== PC P-44:5 ==

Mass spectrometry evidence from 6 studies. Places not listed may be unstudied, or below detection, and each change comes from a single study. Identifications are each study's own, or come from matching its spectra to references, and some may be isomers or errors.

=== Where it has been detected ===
* blood plasma (Mus musculus) | 2 studies
* MDA-MB-468 cells (Homo sapiens) | 1 study
* SKOV3IP1 cells (Homo sapiens) | 1 study
* HT-1080 cells (Homo sapiens) | 1 study
* heart ventricle (Mus musculus) | 1 study

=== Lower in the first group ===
* caPI3K transgene (homozygous) vs non-transgenic, females [ventricles of approximately 20-week-old female FVB/N mice]: 1.8x (n=12)